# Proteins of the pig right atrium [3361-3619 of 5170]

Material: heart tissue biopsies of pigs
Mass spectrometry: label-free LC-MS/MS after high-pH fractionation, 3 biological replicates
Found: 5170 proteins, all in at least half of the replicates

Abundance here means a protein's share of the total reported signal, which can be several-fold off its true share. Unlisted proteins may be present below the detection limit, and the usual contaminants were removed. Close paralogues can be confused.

3361. SORD, sorbitol dehydrogenase  8.6 ppm
3362. HNRNPLL, heterogeneous nuclear ribonucleoprotein L-like  8.6 ppm
3363. SARM1, Sterile alpha and TIR motif-containing protein 1  8.6 ppm
3364. ENSSSCG00000022848, Uncharacterized protein  8.6 ppm
3365. ENSSSCG00000028978  8.6 ppm
3366. NPY, Pro-neuropeptide Y Neuropeptide Y C-flanking peptide of NPY  8.6 ppm
3367. ENSSSCG00000026703  8.6 ppm
3368. LSM7, LSM7 homolog, U6 small nuclear RNA associated (S. cerevisiae)  8.6 ppm
3369. RTN4, Sus scrofa reticulon 4 (RTN4), mRNA.  8.6 ppm
3370. TRAF6, Sus scrofa TNF receptor-associated factor 6 (TRAF6), mRNA.  8.5 ppm
3371. HTATIP2, HIV-1 Tat interactive protein 2, 30kDa  8.5 ppm
3372. SLC25A25, Sus scrofa solute carrier family 25 (mitochondrial carrier  8.5 ppm, seen in 2 of 3
3373. IQGAP2, Uncharacterized protein  8.5 ppm
3374. AIDA, axin interactor, dorsalization associated  8.5 ppm
3375. SCAF8, SR-related CTD-associated factor 8  8.5 ppm
3376. VPS37C, vacuolar protein sorting 37 homolog C (S. cerevisiae)  8.5 ppm
3377. APLP2, Uncharacterized protein  8.5 ppm
3378. ENSSSCG00000020935, protein tyrosine phosphatase-like (proline instead of catalytic arginine), member b  8.5 ppm
3379. HIP1R, huntingtin interacting protein 1 related  8.5 ppm
3380. TES, testis derived transcript (3 LIM domains)  8.5 ppm
3381. TAF7, TAF7 RNA polymerase II, TATA box binding protein (TBP)-associated factor, 55kDa  8.4 ppm
3382. ENSSSCG00000028778, Glutamyl-tRNA(Gln) amidotransferase subunit A, mitochondrial  8.4 ppm
3383. TFB1M, transcription factor B1, mitochondrial  8.4 ppm
3384. C1orf27, chromosome 1 open reading frame 27  8.4 ppm
3385. CSTF2, cleavage stimulation factor, 3 pre-RNA, subunit 2, 64kDa  8.4 ppm
3386. PRPH, peripherin  8.4 ppm
3387. SIRT1, sirtuin 1  8.4 ppm, seen in 2 of 3
3388. SCAMP2, secretory carrier membrane protein 2  8.4 ppm
3389. NUBP1  8.4 ppm
3390. ICAM1, Sus scrofa intercellular adhesion molecule-1 (ICAM-1), mRNA.  8.4 ppm
3391. C11orf68, chromosome 11 open reading frame 68  8.4 ppm
3392. ERLEC1, endoplasmic reticulum lectin 1  8.4 ppm
3393. COMMD2, COMM domain containing 2  8.4 ppm
3394. ENSSSCG00000026518, Uncharacterized protein  8.4 ppm
3395. DPYD, dihydropyrimidine dehydrogenase  8.4 ppm
3396. RHAG, Rh-associated glycoprotein  8.4 ppm
3397. REPS1, RALBP1 associated Eps domain containing 1  8.4 ppm
3398. NTPCR, nucleoside-triphosphatase, cancer-related  8.4 ppm
3399. RANGRF, RAN guanine nucleotide release factor  8.4 ppm
3400. TSC2, tuberous sclerosis 2  8.4 ppm
3401. ENSSSCG00000011725, Uncharacterized protein  8.4 ppm
3402. STAU2, staufen double-stranded RNA binding protein 2  8.3 ppm
3403. ENSSSCG00000024928  8.3 ppm
3404. EP300, E1A binding protein p300  8.3 ppm
3405. BCAS2, Sus scrofa breast carcinoma amplified sequence 2 (BCAS2), mRNA.  8.3 ppm
3406. NFYC, nuclear transcription factor Y, gamma  8.3 ppm
3407. COMMD1, copper metabolism (Murr1) domain containing 1  8.3 ppm
3408. WASHC1  8.3 ppm
3409. FOXRED1, FAD-dependent oxidoreductase domain containing 1  8.3 ppm
3410. ENSSSCG00000027034, Uncharacterized protein  8.3 ppm
3411. CARD19, chromosome 9 open reading frame 89  8.3 ppm
3412. FAM3C, family with sequence similarity 3, member C  8.3 ppm
3413. RHOG  8.3 ppm
3414. FMNL1, formin-like 1  8.3 ppm
3415. RAPH1, Ras association (RalGDS/AF-6) and pleckstrin homology domains 1  8.2 ppm
3416. GOLGA5, golgin A5  8.2 ppm
3417. ELOA  8.2 ppm
3418. ENSSSCG00000024308  8.2 ppm
3419. C9orf78, chromosome 9 open reading frame 78  8.2 ppm
3420. BRD3, bromodomain containing 3  8.2 ppm
3421. PRPS2, phosphoribosyl pyrophosphate synthetase 2  8.2 ppm
3422. ENSSSCG00000020698  8.2 ppm
3423. PLCB4, phospholipase C, beta 4  8.2 ppm
3424. MGP, Sus scrofa matrix Gla protein (MGP), mRNA.  8.2 ppm
3425. USP13, ubiquitin specific peptidase 13 (isopeptidase T-3)  8.2 ppm
3426. TRAPPC11, trafficking protein particle complex 11  8.2 ppm
3427. ENSSSCG00000020903, nudix (nucleoside diphosphate linked moiety X)-type motif 4  8.1 ppm
3428. GBP2, Sus scrofa guanylate binding protein 2, interferon-inducible (GBP2), mRNA.  8.1 ppm
3429. UBE2L6, Ubiquitin-conjugating enzyme E2L 6  8.1 ppm
3430. RAB22A, Sus scrofa RAB22A, member RAS oncogene family (RAB22A), mRNA.  8.1 ppm
3431. STX17, syntaxin 17  8.1 ppm
3432. ENSSSCG00000024944  8.1 ppm, seen in 2 of 3
3433. VCPIP1  8.1 ppm
3434. MRPL44, mitochondrial ribosomal protein L44  8.1 ppm
3435. DOCK11, Uncharacterized protein  8.1 ppm, seen in 2 of 3
3436. STX5, syntaxin 5  8.1 ppm
3437. CTR9, CTR9, Paf1/RNA polymerase II complex component  8.1 ppm
3438. CD2BP2, CD2 (cytoplasmic tail) binding protein 2  8.1 ppm
3439. ENSSSCG00000022053, Uncharacterized protein  8.1 ppm
3440. MEF2D, Uncharacterized protein  8 ppm
3441. ENSSSCG00000021485, Uncharacterized protein  8 ppm
3442. GCLC, glutamate-cysteine ligase, catalytic subunit  8 ppm
3443. TDP2, tyrosyl-DNA phosphodiesterase 2  8 ppm
3444. ENSSSCG00000021567, Uncharacterized protein  8 ppm
3445. ENSSSCG00000022612, Uncharacterized protein  8 ppm
3446. NMRAL1, NmrA-like family domain containing 1  8 ppm
3447. SERPINA5, serpin peptidase inhibitor, clade A (alpha-1 antiproteinase, antitrypsin), member 5  8 ppm
3448. GRK5, G protein-coupled receptor kinase 5  8 ppm
3449. THOC7, THO complex 7 homolog (Drosophila)  7.9 ppm
3450. TARS2, threonyl-tRNA synthetase 2, mitochondrial (putative)  7.9 ppm
3451. FOXK1, forkhead box K1  7.9 ppm
3452. PALM2  7.9 ppm
3453. WDR91, WD repeat domain 91  7.9 ppm
3454. UBE2H, ubiquitin-conjugating enzyme E2H  7.9 ppm
3455. VPS37A, Uncharacterized protein  7.9 ppm
3456. PIR, pirin (iron-binding nuclear protein)  7.9 ppm
3457. ELMO1, engulfment and cell motility 1  7.9 ppm
3458. SRF, serum response factor (c-fos serum response element-binding transcription factor)  7.9 ppm
3459. ENSSSCG00000003727, trafficking protein particle complex 8  7.9 ppm
3460. CSRP2, cysteine and glycine-rich protein 2  7.9 ppm
3461. DUSP27, Uncharacterized protein  7.8 ppm
3462. ENSSSCG00000029475, Uncharacterized protein  7.8 ppm
3463. MICU2, mitochondrial calcium uptake 2  7.8 ppm, seen in 2 of 3
3464. ATP1B4, Protein ATP1B4  7.8 ppm
3465. SELRC1, cytochrome c oxidase assembly factor 7 (putative)  7.8 ppm
3466. ENSSSCG00000029421, Uncharacterized protein  7.8 ppm
3467. SMTNL2, smoothelin-like 2  7.8 ppm
3468. EPS8  7.8 ppm
3469. TSN, translin  7.8 ppm
3470. CRLF3, Sus scrofa cytokine receptor-like factor 3 (CRLF3), mRNA.  7.8 ppm
3471. ARL8B, ADP-ribosylation factor-like 8B  7.7 ppm, seen in 2 of 3
3472. ENSSSCG00000025550, chimerin 1  7.7 ppm
3473. SERPINB10, serpin peptidase inhibitor, clade B (ovalbumin), member 10  7.7 ppm
3474. ENSSSCG00000024995, ubiquinol-cytochrome c reductase complex assembly factor 3  7.7 ppm
3475. GTF3C4, general transcription factor IIIC, polypeptide 4, 90kDa  7.7 ppm
3476. CHCHD5, coiled-coil-helix-coiled-coil-helix domain containing 5  7.7 ppm
3477. ENSSSCG00000029003, Uncharacterized protein  7.7 ppm
3478. PNKP, polynucleotide kinase 3-phosphatase  7.7 ppm
3479. PARP3, poly (ADP-ribose) polymerase family, member 3  7.7 ppm
3480. ENSSSCG00000015637, Sec61 gamma subunit  7.7 ppm
3481. ENSSSCG00000029424, Uncharacterized protein  7.7 ppm
3482. IFI44, interferon-induced protein 44  7.7 ppm
3483. GRK2, adrenergic, beta, receptor kinase 1  7.7 ppm
3484. EML3, echinoderm microtubule associated protein like 3  7.7 ppm
3485. WBP2, WW domain binding protein 2  7.7 ppm
3486. ENSSSCG00000010793, dynactin 5 (p25)  7.6 ppm
3487. MRAS, muscle RAS oncogene homolog  7.6 ppm
3488. BABAM2, brain and reproductive organ-expressed (TNFRSF1A modulator)  7.6 ppm
3489. MTPAP, Uncharacterized protein  7.6 ppm
3490. ARHGAP25, Rho GTPase activating protein 25  7.6 ppm
3491. PLEK, Pleckstrin  7.6 ppm
3492. BNIP3, BCL2/adenovirus E1B 19kDa interacting protein 3  7.6 ppm
3493. ENSSSCG00000025626, Uncharacterized protein  7.6 ppm
3494. HABP4, hyaluronan binding protein 4  7.6 ppm
3495. RAPGEF2, Rap guanine nucleotide exchange factor (GEF) 2  7.6 ppm
3496. CD5L, CD5 molecule-like  7.6 ppm
3497. ENSSSCG00000003902, NOP2/Sun domain family, member 4  7.6 ppm, seen in 2 of 3
3498. ZC3H14, zinc finger CCCH-type containing 14  7.5 ppm
3499. VPS28, vacuolar protein sorting 28 homolog (S. cerevisiae)  7.5 ppm
3500. PPP1R21, protein phosphatase 1, regulatory subunit 21  7.5 ppm
3501. TRIM63, tripartite motif containing 63, E3 ubiquitin protein ligase  7.5 ppm
3502. SELENOF, Selenoprotein F  7.5 ppm
3503. OXNAD1, oxidoreductase NAD-binding domain containing 1  7.5 ppm
3504. WDR48, WD repeat domain 48  7.5 ppm
3505. PPP1R3D, protein phosphatase 1, regulatory subunit 3D  7.5 ppm
3506. CHL1, cell adhesion molecule L1-like  7.5 ppm
3507. GUF1, GUF1 GTPase homolog (S. cerevisiae)  7.5 ppm
3508. ENSSSCG00000021848, Uncharacterized protein  7.5 ppm
3509. ENSSSCG00000008057, N-acetylglucosamine-6-phosphate deacetylase  7.5 ppm
3510. TSC22D4, Uncharacterized protein  7.5 ppm
3511. TXNIP, Sus scrofa thioredoxin interacting protein (TXNIP), mRNA.  7.5 ppm
3512. ENSSSCG00000029976, Uncharacterized protein  7.5 ppm
3513. ISLR, Uncharacterized protein  7.5 ppm
3514. OCRL, oculocerebrorenal syndrome of Lowe  7.5 ppm
3515. CCDC25, coiled-coil domain containing 25  7.5 ppm
3516. CTGF, connective tissue growth factor precursor  7.5 ppm
3517. KIF1BP  7.5 ppm
3518. WDR26, WD repeat domain 26  7.5 ppm
3519. TUBGCP3, tubulin, gamma complex associated protein 3  7.5 ppm
3520. CIAO1, cytosolic iron-sulfur assembly component 1  7.5 ppm
3521. ZFYVE20, Uncharacterized protein  7.4 ppm
3522. SMAD2, mothers against decapentaplegic homolog 3  7.4 ppm
3523. LTBP1, latent transforming growth factor beta binding protein 1  7.4 ppm
3524. APOD, Uncharacterized protein  7.4 ppm
3525. SGCE, sarcoglycan, epsilon  7.4 ppm
3526. ENSSSCG00000013651, ferredoxin 1-like  7.4 ppm
3527. SFXN1, Sideroflexin-1  7.4 ppm
3528. OTUD7B, OTU deubiquitinase 7B  7.4 ppm
3529. ENSSSCG00000003517, Uncharacterized protein  7.4 ppm
3530. JPT1, hematological and neurological expressed 1  7.4 ppm
3531. LIPE, Sus scrofa lipase, hormone-sensitive (LIPE), mRNA.  7.3 ppm
3532. UFM1, Uncharacterized protein  7.3 ppm
3533. ENSSSCG00000025215, Uncharacterized protein  7.3 ppm
3534. POM121C, Uncharacterized protein  7.3 ppm
3535. MRPL45, Uncharacterized protein  7.3 ppm
3536. ENSSSCG00000017039, tetratricopeptide repeat domain 1  7.3 ppm
3537. NPC2, NPC intracellular cholesterol transporter 2  7.3 ppm
3538. SH3RF2, Uncharacterized protein  7.3 ppm
3539. MRPL48, mitochondrial ribosomal protein L48  7.3 ppm
3540. ENSSSCG00000027677, ABI family, member 3  7.3 ppm
3541. SEC31B, SEC31 homolog B (S. cerevisiae)  7.3 ppm
3542. ENSSSCG00000020919, myeloid leukemia factor 1  7.3 ppm
3543. THOC3, THO complex 3  7.3 ppm
3544. POLR2E, polymerase (RNA) II (DNA directed) polypeptide E, 25kDa  7.3 ppm
3545. ENSSSCG00000023205  7.3 ppm
3546. SMARCD2, SWI/SNF related, matrix associated, actin dependent regulator of chromatin, subfamily d, member 2  7.3 ppm
3547. ENSSSCG00000008205, Uncharacterized protein  7.3 ppm
3548. ENSSSCG00000026419, Uncharacterized protein  7.3 ppm
3549. ENSSSCG00000029695, Uncharacterized protein  7.3 ppm
3550. ARHGAP5, Uncharacterized protein  7.3 ppm
3551. XRCC5, X-ray repair complementing defective repair in Chinese hamster cells 5 (double-strand-break rejoining)  7.3 ppm
3552. NUBPL, Uncharacterized protein  7.3 ppm
3553. XRCC6, X-ray repair complementing defective repair in Chinese hamster cells 6  7.2 ppm
3554. SMIM26, long intergenic non-protein coding RNA 493  7.2 ppm
3555. PREPL, prolyl endopeptidase-like  7.2 ppm
3556. VTI1B, vesicle transport through interaction with t-SNAREs 1B  7.2 ppm
3557. GPKOW, G patch domain and KOW motifs  7.2 ppm
3558. PTRH1, peptidyl-tRNA hydrolase 1 homolog (S. cerevisiae)  7.2 ppm
3559. MAGT1, magnesium transporter 1  7.2 ppm, seen in 2 of 3
3560. NAGA, Sus scrofa N-acetylgalactosaminidase, alpha- (NAGA), mRNA.  7.2 ppm
3561. ATG7, Sus scrofa ATG7 autophagy related 7 homolog (S. cerevisiae) (ATG7), mRNA.  7.2 ppm
3562. LMF2, lipase maturation factor 2  7.2 ppm
3563. TM9SF4, transmembrane 9 superfamily protein member 4  7.2 ppm
3564. ARHGAP31, Uncharacterized protein  7.2 ppm
3565. RAB8B, RAB8B, member RAS oncogene family  7.2 ppm
3566. LEMD3, LEM domain containing 3  7.2 ppm
3567. TMED5, transmembrane emp24 protein transport domain containing 5  7.2 ppm
3568. DFFA, DNA fragmentation factor, 45kDa, alpha polypeptide  7.2 ppm
3569. ENSSSCG00000027919  7.2 ppm
3570. ENSSSCG00000026298, Uncharacterized protein  7.2 ppm
3571. GNAI1, guanine nucleotide binding protein (G protein), alpha inhibiting activity polypeptide 1  7.2 ppm
3572. NIPBL, Nipped-B homolog (Drosophila)  7.1 ppm
3573. F5, coagulation factor V (proaccelerin, labile factor)  7.1 ppm
3574. ENSSSCG00000022345, Uncharacterized protein  7.1 ppm
3575. BORCS6, chromosome 17 open reading frame 59  7.1 ppm
3576. TOR1AIP2  7.1 ppm
3577. ENSSSCG00000007031, polymerase (DNA directed), beta  7.1 ppm
3578. EMILIN3, elastin microfibril interfacer 3  7.1 ppm
3579. ENSSSCG00000017928, Uncharacterized protein  7.1 ppm
3580. COX15, cytochrome c oxidase assembly homolog 15 (yeast)  7.1 ppm
3581. LOC396626, mitochondrial ribosomal protein L32  7.1 ppm
3582. WDFY1, WD repeat and FYVE domain containing 1  7.1 ppm
3583. LUZP1, leucine zipper protein 1  7.1 ppm
3584. ENSSSCG00000026231, Uncharacterized protein  7.1 ppm
3585. SYMPK, symplekin  7.1 ppm
3586. CDC42BPA, CDC42 binding protein kinase alpha (DMPK-like)  7 ppm
3587. CTSS, cathepsin S  7 ppm
3588. RANGAP1, Ran GTPase activating protein 1  7 ppm
3589. SNTB1, syntrophin, beta 1 (dystrophin-associated protein A1, 59kDa, basic component 1)  7 ppm
3590. ABCA6, Uncharacterized protein  7 ppm
3591. DHX30, DEAH (Asp-Glu-Ala-His) box helicase 30  7 ppm
3592. ENSSSCG00000023560  7 ppm
3593. PTDSS1, phosphatidylserine synthase 1  7 ppm
3594. COG2, component of oligomeric golgi complex 2  7 ppm, seen in 2 of 3
3595. TBC1D5, TBC1 domain family, member 5  7 ppm
3596. SCFD2, Uncharacterized protein  7 ppm
3597. GPAT3, 1-acylglycerol-3-phosphate O-acyltransferase 9  7 ppm
3598. ENSSSCG00000022457, nucleolar protein 3 (apoptosis repressor with CARD domain)  7 ppm
3599. VPS33A, Sus scrofa vacuolar protein sorting 33 homolog A (S. cerevisiae) (VPS33A), mRNA.  7 ppm
3600. ZMAT2, zinc finger, matrin-type 2  7 ppm
3601. PI4K2A, phosphatidylinositol 4-kinase type 2 alpha  7 ppm
3602. SMOC1, Uncharacterized protein  7 ppm
3603. TSTA3, tissue specific transplantation antigen P35B  7 ppm
3604. CWF19L1, CWF19-like 1, cell cycle control (S. pombe)  7 ppm
3605. MEPCE, Uncharacterized protein  7 ppm
3606. ARRB2, arrestin, beta 2  6.9 ppm
3607. ENSSSCG00000022362  6.9 ppm
3608. MAPT, microtubule-associated protein tau  6.9 ppm
3609. OMA1, OMA1 zinc metallopeptidase  6.9 ppm
3610. ASB11, ankyrin repeat and SOCS box containing 11, E3 ubiquitin protein ligase  6.9 ppm
3611. TSC1, Uncharacterized protein  6.9 ppm
3612. ENSSSCG00000021201, Uncharacterized protein  6.9 ppm
3613. ENSSSCG00000030700, drebrin 1  6.9 ppm
3614. FPGT, fucose-1-phosphate guanylyltransferase  6.9 ppm
3615. RMDN3, regulator of microtubule dynamics 3  6.9 ppm
3616. RCCD1, RCC1 domain containing 1  6.9 ppm, seen in 2 of 3
3617. ENSSSCG00000010705, glia maturation factor, gamma  6.9 ppm
3618. HACD3, protein tyrosine phosphatase-like A domain containing 1  6.9 ppm
3619. SORBS3, Uncharacterized protein  6.9 ppm